Homo sapiens KATNB1 – Katanin p80 WD40 repeat-containing subunit B1

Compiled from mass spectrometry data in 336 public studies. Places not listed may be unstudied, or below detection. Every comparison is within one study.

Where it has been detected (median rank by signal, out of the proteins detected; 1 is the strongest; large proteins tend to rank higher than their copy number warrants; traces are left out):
* PEO1 cells: no. 1000 of 6300 (1 study)
* tumor pericytes: no. 1200 of 5600 (1 study)
* valve interstitial cells: no. 1600 of 7600 (1 study)
* 1321N1 cells: no. 2400 of 11000 (1 study)
* prefrontal cortex: no. 2200 of 8500 (1 study)
* white matter: no. 1900 of 6900 (1 study)
* frontal cortex: no. 1700 of 5100 (2 studies, 1500 to 1900)
* iPSC-derived neuronal cells: no. 2100 of 7600 (1 study)
* NCI-H2030 cells: no. 2100 of 7900 (1 study)
* SK-MEL-147 cells: no. 2200 of 8000 (1 study)
* OV231 cells: no. 2100 of 7200 (1 study)
* iPSC-derived neural cells: no. 2200 of 8300 (1 study)
* iPSC-derived dopaminergic neurons: no. 2300 of 8800 (1 study)
* hippocampal graft (Homo sapiens with Mus musculus): no. 2200 of 7600 (1 study)
* NCI-H1975 cells: no. 2500 of 7900 (1 study)
* LM2 cells: no. 2400 of 7400 (1 study)
* TEX cells: no. 2300 of 6800 (1 study)
* BLM cells: no. 2500 of 7700 (1 study)
* A673 cells: no. 2400 of 6300 (1 study)
* cultured breast cell line: no. 2500 of 6900 (1 study)
* entorhinal cortex: no. 2100 of 4800 (1 study)
* PC-3 and PC-3M cells: no. 1500 of 2600 (1 study)
* A431 cells: no. 2700 of 7900 (1 study)
* OV81.2 cells: no. 2600 of 7200 (1 study)
* Jurkat cells: no. 2600 of 6800 (11 studies, middle half 2000 to 3100)
* blood platelets: no. 2000 of 4100 (1 study)
* iPSC-derived neurons: no. 2700 of 6900 (5 studies, 2300 to 3500)
* RKO cells: no. 2700 of 6500 (6 studies, 2100 to 4200)
* KBM-7 cells: no. 2900 of 7500 (1 study)
* perirhinal cortex: no. 2400 of 4900 (1 study)
* HL-60 cells: no. 2600 of 5700 (3 studies, 1400 to 3400)
* NB1 cells: no. 3100 of 8300 (2 studies, 1900 to 4300)
* induced neurons: no. 2800 of 6700 (4 studies, 2200 to 3500)
* LPS141 cells: no. 3100 of 8200 (1 study)
* glioblastoma cells: no. 3200 of 8700 (2 studies, 2200 to 4300)
* colon cancer cells: no. 2700 of 6100 (1 study)
* giant cell tumor of bone cells: no. 2900 of 7000 (1 study)
* THP-1 cells: no. 2300 of 4400 (3 studies, 2200 to 3400)
* cervical squamous cell carcinoma cells: no. 2800 of 6300 (1 study)
* cerebral cortex: no. 2700 of 5500 (4 studies, 2300 to 3300)
* MNT-1 cells: no. 2700 of 5800 (2 studies, 450 to 5000)
* kidney: no. 2000 of 3200 (1 study)
* MOLT-4 cells: no. 2700 of 5600 (2 studies, 1600 to 3900)
* GSC456 glioblastoma stem cells: no. 3100 of 7000 (1 study)
* LS180 cells: no. 3900 of 11000 (1 study)
* substantia nigra: no. 2600 of 5000 (2 studies, 2500 to 2800)
* MDA-MB-468 cells: no. 3500 of 8800 (2 studies, 3200 to 3800)
* differentiated neural progenitor cells: no. 2900 of 5900 (1 study)
* CA1 region of hippocampus: no. 2700 of 5300 (1 study)
* osteosarcoma cells: no. 3200 of 7100 (1 study)
* HEK293 cells: no. 3200 of 7100 (27 studies, middle half 2800 to 4100)
* Ramos cells: no. 3100 of 6600 (3 studies, 2900 to 3400)
* fibroblasts (Homo sapiens with human cytomegalovirus): no. 3100 of 6600 (1 study)
* T-ALL cells: no. 3300 of 7500 (1 study)
* SK-MEL-28 cells: no. 4000 of 11000 (1 study)
* microglia: no. 3300 of 7200 (1 study)
* U251 cells: no. 2900 of 5400 (3 studies, 1700 to 3000)
* bone marrow mesenchymal stem cells: no. 3300 of 7100 (1 study)
* iPSC-derived cortical neurons: no. 2900 of 5500 (2 studies, 1500 to 4300)
* JJN-3 cells: no. 3600 of 8400 (1 study)
* RC-K8 cells: no. 3500 of 7800 (1 study)
* D283 Med cells: no. 3900 of 9600 (1 study)
* soleus muscle: no. 3100 of 5800 (1 study)
* HAP1 cells: no. 3400 of 7100 (8 studies, middle half 3200 to 3600)
* blood: no. 2400 of 3400 (1 study)
* HFFF-TERT fibroblasts (Homo sapiens with Human betaherpesvirus 5): no. 3500 of 7000 (2 studies, 3000 to 4000)
* osteoblasts: no. 3500 of 7100 (1 study)
* OVCAR-8 cells: no. 3300 of 6300 (2 studies, 3200 to 3500)
* NALM-6 cells: no. 3800 of 8100 (1 study)
* BT-549 cells: no. 3600 of 7500 (1 study)
* cortical organoids: no. 2900 of 4900 (3 studies, 2600 to 3400)
* HEK293 Flp-In cells: no. 3900 of 8400 (1 study)
* hippocampus: no. 2700 of 4200 (3 studies, 2300 to 3100)
* K562 cells: no. 3500 of 7000 (15 studies, middle half 3400 to 4500)
* MM.1S cells: no. 3700 of 7600 (2 studies)
* brain: no. 3200 of 5500 (2 studies, 2500 to 3800)
* OCI-Ly1 cells: no. 3800 of 7900 (1 study)
* cultured cancer cells: no. 3900 of 8300 (1 study)
* BE(2)-C cells: no. 3700 of 7400 (1 study)
* T24 cells: no. 3800 of 7700 (2 studies, 2600 to 5000)
* RPMI 8226 cells: no. 3000 of 4900 (1 study)
* Ewing sarcoma cells: no. 3700 of 7300 (1 study)
* U1 cells (Homo sapiens with Human immunodeficiency virus 1): no. 3500 of 6400 (1 study)
* SW620 cells: no. 3600 of 6800 (3 studies, 2600 to 4500)
* SK-N-BE(2)-C cells: no. 3000 of 4700 (1 study)
* U937 cells: no. 3700 of 6800 (2 studies, 3200 to 4100)
* NCI-H929 cells: no. 4100 of 8500 (1 study)
* Flp-In 293 cells: no. 3900 of 7700 (1 study)
* LNCaP cells: no. 3500 of 6300 (1 study)
* mesangial cells: no. 3700 of 6800 (1 study)
* HEK293T cells: no. 3800 of 7200 (18 studies, middle half 3200 to 4200)
* ARPE-19 cells: no. 4000 of 8300 (1 study)
* prostate cancer organoids: no. 3800 of 7100 (1 study)
* Hs 578T cells: no. 3400 of 5500 (1 study)
* A549-hACE2 cells (Homo sapiens with Severe acute respiratory syndrome coronavirus 2): no. 3700 of 6700 (1 study)
* MAST109 cells: no. 4300 of 8700 (1 study)
* A-498 cells: no. 3900 of 7400 (1 study)
* MOLM-13 cells: no. 3700 of 6600 (2 studies, 2500 to 5000)
* SKOV3-IP1 cells: no. 3600 of 6300 (1 study)
* A375 cells: no. 3900 of 7400 (6 studies, 2500 to 4400)
* K029A cells: no. 3700 of 6600 (1 study)
* SK-N-BE(2) cells: no. 3700 of 6600 (2 studies, 3600 to 3800)
* HCT116 cells: no. 4100 of 7800 (9 studies, middle half 3100 to 4600)
* HUVEC: no. 3700 of 6500 (1 study)
* temporal cortex: no. 3200 of 4800 (2 studies, 2900 to 3500)
* ML-2 cells: no. 3500 of 5800 (1 study)
* U2OS cells: no. 4000 of 7500 (8 studies, middle half 2800 to 5100)
* 1BR3-hTERT cells: no. 4000 of 7400 (1 study)
* BT-20 cells: no. 4200 of 8100 (1 study)
* cerebral organoids: no. 4100 of 7500 (3 studies, 3900 to 4400)
* A549-hACE2 cells: no. 3800 of 6700 (1 study)
* dermal microvascular endothelial cells: no. 3800 of 6500 (1 study)
* lymphoma cell lines: no. 4500 of 9100 (1 study)
* RCC4 cells: no. 3800 of 6300 (1 study)
* Ishikawa cells: no. 3900 of 6800 (1 study)
* iPSC-derived cardiomyocytes: no. 4400 of 8500 (2 studies, 1900 to 6900)
* organotypic epidermis: no. 3900 of 6700 (1 study)
* 293T cells: no. 4200 of 7600 (1 study)
* HFFF2 cells (Homo sapiens with Human betaherpesvirus 5): no. 3900 of 6800 (1 study)
* 293T cells (Homo sapiens with Severe acute respiratory syndrome coronavirus 2): no. 4200 of 7600 (1 study)
* KCNR cells: no. 4500 of 8700 (1 study)
* iPSC-derived astrocytes: no. 4000 of 6900 (2 studies, 3300 to 4800)
* Merkel cell carcinoma xenograft tumor (Homo sapiens with Mus musculus): no. 5000 of 11000 (1 study)
* telencephalic organoids: no. 3700 of 5900 (1 study)
* MCF7 cells: no. 4100 of 7200 (7 studies, 2000 to 5400)
* MDA-MB-231 cells: no. 3900 of 6500 (10 studies, middle half 3500 to 4300)
* GAMG cells: no. 3900 of 6600 (1 study)
* Mast97 cells: no. 4600 of 8700 (1 study)
* prostate cancer cells: no. 4500 of 8400 (2 studies, 3200 to 5700)
* A549 cells (Homo sapiens with Influenza A virus): no. 4600 of 8800 (2 studies, 4400 to 4800)
* mesenchymal stem cells: no. 4100 of 6900 (2 studies, 3000 to 5100)
* T-REx-293 cells: no. 4100 of 7100 (2 studies, 2900 to 5300)
* SK-MEL-2 cells: no. 4000 of 6600 (1 study)
* induced pluripotent stem cells: no. 4400 of 7800 (11 studies, middle half 3500 to 4700)
* embryoid bodies: no. 4200 of 7200 (1 study)
* hTERT RPE-1 cells: no. 4400 of 7800 (2 studies, 2900 to 5900)
* SK-N-BE(2) cells (Homo sapiens with Human alphaherpesvirus 3): no. 3700 of 5600 (1 study)
* foreskin fibroblasts: no. 4200 of 7200 (1 study)
* Huh7 cells (Homo sapiens with Severe acute respiratory syndrome coronavirus 2): no. 4400 of 7600 (1 study)
* U-87 MG cells: no. 4300 of 7400 (1 study)
* Huh7 cells: no. 4400 of 7600 (5 studies, 4100 to 5000)
* OVCAR-3 cells: no. 4700 of 8700 (2 studies, 2500 to 6900)
* KM12SM cells: no. 4100 of 6700 (1 study)
* KG-1 cells: no. 3900 of 6000 (1 study)
* SH-SY5Y cells: no. 4700 of 8400 (9 studies, middle half 3600 to 5100)
* MIA PaCa-2 cells: no. 4400 of 7400 (2 studies, 4300 to 4500)
* lentoid bodies: no. 4800 of 8700 (1 study)
* HFFF-TERT fibroblasts: no. 4300 of 7000 (1 study)
* PSN1 cells: no. 4800 of 8900 (1 study)
* medulloblastoma: no. 4500 of 7700 (2 studies, 3900 to 5100)
* mobilized peripheral blood CD34+ cells: no. 4700 of 8300 (1 study)
* dermal fibroblasts: no. 4200 of 6700 (2 studies, 3000 to 5400)
* placenta barrier model: no. 4300 of 7000 (1 study)
* cancer cell lines: no. 4200 of 6600 (1 study)
* embryonic stem cells: no. 4700 of 8100 (4 studies, 2800 to 6000)
* HFFF2 cells: no. 4300 of 6700 (1 study)
* PLB-985 cells: no. 4000 of 5900 (1 study)
* SW1463 cells: no. 4900 of 8600 (1 study)
* fibroblasts (Homo sapiens with Murine respirovirus): no. 4500 of 7300 (1 study)
* fibroblasts: no. 4500 of 7300 (1 study)
* A549-ACE2 cells (Homo sapiens with Severe acute respiratory syndrome coronavirus 2): no. 4200 of 6300 (1 study)
* HEL92.1.7 cells: no. 4000 of 5800 (1 study)
* HFFF-TERT fibroblasts (Homo sapiens with Vaccinia virus): no. 4500 of 7200 (1 study)
* MelJuSo cells: no. 4400 of 6700 (1 study)
* HT-1080 cells: no. 4900 of 8500 (2 studies, 4400 to 5500)
* MEL202 R625G-DEG cells: no. 4800 of 7900 (1 study)
* A549-ACE2 cells: no. 4300 of 6300 (1 study)
* AML cells: no. 4400 of 6600 (1 study)
* SaOS-2 cells: no. 4500 of 7000 (1 study)
* SW480 cells: no. 4800 of 7900 (5 studies, 4100 to 5500)
* OECM-1 cells: no. 4500 of 6700 (1 study)
* HepG2 cells: no. 4900 of 8200 (9 studies, middle half 4800 to 5300)
* tumor: no. 4300 of 6200 (1 study)
* cancer-associated fibroblasts: no. 4400 of 6400 (1 study)
* SUM159PT cells: no. 4600 of 6800 (2 studies, 4500 to 4700)
* trophectoderm-like cells: no. 5200 of 8600 (1 study)
* TIG-3 cells: no. 4600 of 6700 (1 study)
* A549 cells (Homo sapiens with Simian adenovirus Y25 with Severe acute respiratory syndrome coronavirus 2): no. 4500 of 6400 (1 study)
* medulloblastoma tumor: no. 5100 of 8300 (1 study)
* leukemic stem/progenitor cells: no. 5000 of 7800 (1 study)
* HaCaT cells: no. 5300 of 9000 (2 studies, 4900 to 5800)
* kidney tubular epithelial cells: no. 5400 of 9200 (1 study)
* Flp-In T-REx 293 cells: no. 5100 of 8300 (1 study)
* A549 cells: no. 5100 of 8100 (8 studies, middle half 4500 to 5300)
* MEG-01 cells: no. 4800 of 7300 (2 studies, 4800 to 4900)
* 22Rv1 cells: no. 4800 of 7000 (2 studies, 4600 to 5100)
* melanoma cells: no. 5000 of 7400 (1 study)
* PC-3 cells: no. 5100 of 7600 (3 studies, 4600 to 5700)
* DLD-1 cells: no. 5700 of 9300 (2 studies, 5600 to 5800)
* HMC3 cells: no. 5400 of 8200 (1 study)
* blood outgrowth endothelial cells: no. 5500 of 8300 (1 study)
* OPM-2 cells: no. 5400 of 8100 (1 study)
* HT-29 cells: no. 5800 of 9100 (3 studies, 5000 to 6600)
* EA.hy926 cells: no. 5400 of 7900 (2 studies, 4500 to 6200)
* LP-1 cells: no. 5500 of 8100 (1 study)
* lung: no. 6100 of 9800 (2 studies, 5900 to 6300)
* KYSE-270 cells: no. 5700 of 8300 (1 study)
* cardiac endothelial cells: no. 5700 of 8400 (1 study)
* lung endothelial cells: no. 5800 of 8500 (1 study)
* aortic endothelial cells: no. 5900 of 8600 (1 study)
* brain endothelial cells: no. 5900 of 8500 (1 study)
* SNU-C5 cells (Homo sapiens with Escherichia coli): no. 6300 of 9100 (1 study)

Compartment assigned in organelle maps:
* nucleus (UniProt gives cytoplasm and cytoskeleton): Flp-In 293 cells, CFBE41o- cells
* cytosol: NCI-H2009 cells, HEK293 cells, SGBS preadipocytes

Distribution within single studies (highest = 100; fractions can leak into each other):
* SUM149PT cells 100, CAL-51 cells 85, MDA-MB-157 cells 77, BT-20 cells 76, down to T47D cells 56
* RKO cells 100, induced pluripotent stem cells 75, HT-29 cells 31
* HPB-ALL cells 100, 697 cells 83, COG-LL-332h cells 82, Jurkat cells 79, down to MN-60 cells 46
* Jurkat cells 100, HEK293T cells 54, SK-N-AS cells 38, CAL-33 cells 25
* Jurkat cells 100, SK-MEL-2 cells 73, NCI-H2030 cells 72, SK-MEL-147 cells 65, down to MCF7 cells 18
* HEK293 cells 100, RKO cells 91, Jurkat cells 83, K562 cells 49, down to A549 cells 8

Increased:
* human 22Rv1 prostate cancer cells vs human RWPE-1 benign prostate epithelial cells | 22Rv1 prostate cancer cells vs benign RWPE-1 cells, both in MEM | 1.6-fold (n=3)
* primary B cells isolated from human peripheral blood and cultured | EBV infection (2 days) vs uninfected | 1.4-fold (n=3)
* primary B cells isolated from human peripheral blood and cultured | EBV infection (4 days) vs uninfected | 1.6-fold (n=3)
* primary B cells isolated from human peripheral blood and cultured | EBV infection (14 days) vs uninfected | 1.7-fold (n=3)
* primary B cells isolated from human peripheral blood and cultured | EBV infection (28 days) vs uninfected | 1.7-fold (n=3)
* human Calu-3 cells | SARS-CoV-2 infection (24 h) vs mock | 1.3-fold (n=3)
* human neural stem cells differentiated in culture for 14 days vs human neural stem cells in culture | 14 days of differentiation (PBS) vs undifferentiated | 1.9-fold (n=3)
* human neocortex-derived neuroepithelial stem cell cultures | 30 days of differentiation vs undifferentiated stem cells | 4.5-fold (n=3)
* human neocortex-derived neuroepithelial stem cell cultures | 90 days of differentiation vs undifferentiated stem cells | 3.4-fold (n=3)
* patient-derived GNS166 glioma stem cells cultured as adherent neural stem cell cultures | 5 µM FRB44 vs untreated | 1.8-fold (n=4)
* patient-derived GNS166 glioma stem cells cultured as adherent neural stem cell cultures | 5 µM FRB56 vs untreated | 1.9-fold (n=4)
* human hiPSC-derived Ngn2-induced neurons vs human hiPSCs | Ngn2-induced neurons (18 days) vs hiPSCs | 4.5-fold (n=2)
* H9 human embryonic stem cells differentiating into induced neurons by NGN2 induction | day 2 vs day 0 of neuronal differentiation | 1.5-fold (n=2)
* human iPSC-derived NGN2-induced glial-free excitatory neurons (igNeurons) differentiated from iPSCs | 9 days of differentiation vs undifferentiated iPSCs | 2.3-fold (n=3)
* human iPSC-derived NGN2-induced glial-free excitatory neurons (igNeurons) differentiated from iPSCs | day 40 neurons vs undifferentiated iPSCs | 3.1-fold (n=3)
* human iPSC-derived cells carrying doxycycline-inducible NGN2, cultured feeder-free | day 7 of neuronal induction vs undifferentiated iPSCs | 1.9-fold (n=3)
* human iPSC-derived cells carrying doxycycline-inducible NGN2, cultured feeder-free | day 14 of neuronal induction vs undifferentiated iPSCs | 1.9-fold (n=3)
* human KOLF2.1J iPSCs differentiated into neurons in culture | day 7 of neuronal differentiation vs undifferentiated iPSCs | 1.7-fold (n=5)
* human KOLF2.1J iPSCs differentiated into neurons in culture | day 10 of neuronal differentiation vs undifferentiated iPSCs | 2.6-fold (n=5)
* human KOLF2.1J iPSCs differentiated into neurons in culture | day 14 of neuronal differentiation vs undifferentiated iPSCs | 3.1-fold (n=5)
* human KOLF2.1J iPSCs differentiated into neurons in culture | day 21 of neuronal differentiation vs undifferentiated iPSCs | 3.2-fold (n=5)
* human KOLF2.1J iPSCs differentiated into neurons in culture | day 28 of neuronal differentiation vs undifferentiated iPSCs | 3.2-fold (n=5)
* human NGN3-inducible iPSC-derived neurons (NGN3m line) differentiated in culture | day 3 vs day 0 of doxycycline-induced NGN3 differentiation | 1.9-fold (n=3)
* human NGN3-inducible iPSC-derived neurons (NGN3m line) differentiated in culture | day 5 vs day 0 of doxycycline-induced NGN3 differentiation | 1.6-fold (n=3)
* human K029A melanoma cells | chronic BRAF-inhibitor resistant vs parental, both DMSO-treated | 1.7-fold (n=3)
* human LUHMES cells differentiated towards neurons in culture | day 15 of differentiation vs day 0, wild type | 2-fold (n=3)
* human MCF7 breast cancer cells | tamoxifen-resistant (TAMR) vs parental, both serum-starved and unstimulated | 1.7-fold (n=3)
* human MCF7 breast cancer cells | tamoxifen-resistant (TAMR) cells with 4-hydroxytamoxifen vs parental cells in normal medium | 1.7-fold (n=3)
* primary human myotubes differentiated in culture from skeletal muscle myoblasts in serum-free medium | IGF1 supplementation vs none, day 5 of differentiation | 2.1-fold (n=4)
* primary human myotubes differentiated in culture from skeletal muscle myoblasts in serum-free medium | day 10 vs day 1 of differentiation, with IGF1 | 2.2-fold (n=4)
* human PC3 prostate cancer cells vs human RWPE-1 benign prostate epithelial cells | PC3 prostate cancer cells vs benign RWPE-1 cells, both in MEM | 1.6-fold (n=3)
* in vitro differentiated human SGBS adipocytes | 10 µM TBBPA vs DMSO (8 days) | 1.5-fold (n=4)
* human SH-SY5Y neuroblastoma cells | differentiated vs undifferentiated, wild type | 3.4-fold (n=3)
* human SW620 colorectal adenocarcinoma cells vs human SW480 colorectal adenocarcinoma cells | SW620 vs SW480 cells | 1.4-fold (n=3)
* in vitro stimulated primary human T cells | chronic vs acute stimulation at day 6 | 2.2-fold (n=3)

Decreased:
* human A375 melanoma cells | CR-1-31-B (10 nM, 36 h) vs DMSO | 2.1-fold (n=4)
* BRAF-inhibitor-resistant human A375R melanoma cells selected with PLX4032 | CR-1-31-B (10 nM, 36 h) vs DMSO | 1.6-fold (n=4)
* differentiated epithelial cells of human colon organoids grown in vitro vs stem cells of human colon organoids grown in vitro | differentiated cells vs stem cells | 1.8-fold (n=3)
* embryoid bodies differentiated from human hi12 iPSCs vs human hi12 induced pluripotent stem cells | embryoid bodies vs iPSCs | 1.5-fold (n=3)
* human HEK293T cells | chronic heat stress 39 °C for 1 day vs 37 °C, wild type | 1.9-fold (n=3)
* human HEK293T cells | chronic heat stress 39 °C for 4 days vs 37 °C, wild type | 1.7-fold (n=3)
* human HEK293T cells | chronic heat stress 39 °C for 1 day vs 37 °C, Hsp90α knockout | 1.7-fold (n=3)
* human HEK293T cells | chronic heat stress 39 °C for 4 days vs 37 °C, Hsp90α knockout | 2.1-fold (n=3)
* human HEK293T cells | chronic heat stress 39 °C for 4 days vs 37 °C, Hsp90β knockout | 1.7-fold (n=3)
* human Huh7 cells | 10 µM DUBTAC A1 (48 h) vs DMSO | 1.5-fold (n=3)
* human Ff-I01 iPSCs differentiated into hepatocyte-like cells in 2D culture | day 4 of differentiation vs day 0 iPSCs | 1.5-fold (n=2)
* human Ff-I01 iPSCs differentiated into hepatocyte-like cells in 2D culture | day 7 of differentiation vs day 0 iPSCs | 2.1-fold (n=3)
* human Ff-I01 iPSCs differentiated into hepatocyte-like cells in 2D culture | day 9 of differentiation vs day 0 iPSCs | 1.9-fold (n=3)
* human Ff-I01 iPSCs differentiated into hepatocyte-like cells in 2D culture | day 11 of differentiation vs day 0 iPSCs | 2.4-fold (n=3); this study has 3 more such comparisons
* left ventricular myocardial tissue of human adults | aortic valve stenosis vs mitral valve regurgitation | 2.8-fold (n=17)
* human PC-3 prostate cancer cells | long-term zinc treatment vs untreated | 1.6-fold (n=3)

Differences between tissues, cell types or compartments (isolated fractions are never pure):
* Homo sapiens CD4+ T cells | nucleus vs cytosol, resting cells | 3-fold lower (n=3)
* Homo sapiens CD4+ T cells | membrane/organelle fraction vs cytosol, resting cells | 2-fold lower (n=3)
* laser-microdissected epithelial cells from human fallopian tube lesions and high-grade serous carcinoma | FOXJ1-positive vs FOXJ1-negative epithelium | 2.2-fold higher (n=25)
* Homo sapiens | fibroblasts vs iPSCs | 1.3-fold lower (n=3)
* Homo sapiens HEK293F cells | nuclear fraction vs cytoplasmic fraction | 1.6-fold lower (n=4)
* Homo sapiens | HT-29 cells vs iPSCs | 2.4-fold lower (n=3)
* Homo sapiens | hiPS cells vs HEK293 cells, both carrying inducible KRAB-dCas9 | 3.5-fold lower (n=3)
* Homo sapiens iPSC-derived cortical neurons | neurites vs somata, wild-type ZNF804A | 1.7-fold higher (n=5)
* Homo sapiens | RKO cells vs iPSCs | 1.3-fold higher (n=3)

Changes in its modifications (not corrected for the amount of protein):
* S360 phosphorylation (Q9BVA0): human BL-2 Burkitt lymphoma cells | rapamycin vs DMSO, both with anti-IgM | 2.5-fold higher (n=2)
* S360 phosphorylation (Q9BVA0): human RPE1 epithelial cells | DYRK1B-SFB overexpression (doxycycline, 36 h) vs DYRK1B control line | 1.6-fold higher (n=2)
* S362 and/or S363 phosphorylation (Q9BVA0): human retinal pigment epithelial cells | okadaic acid vs untreated | 2-fold lower (n=3)
* S393 phosphorylation (Q9BVA0): human ML-1 cells | 10% serum (10 min) vs untreated | 10-fold higher (n=4)
* S421 phosphorylation (Q9BVA0): human cardiac myocytes (HCM) in culture | 10% serum (10 min) vs untreated | 6.9-fold higher (n=4)
* T395 phosphorylation (Q9BVA0): human HepG2 cells | 10% serum (10 min) vs untreated | 13-fold lower (n=4)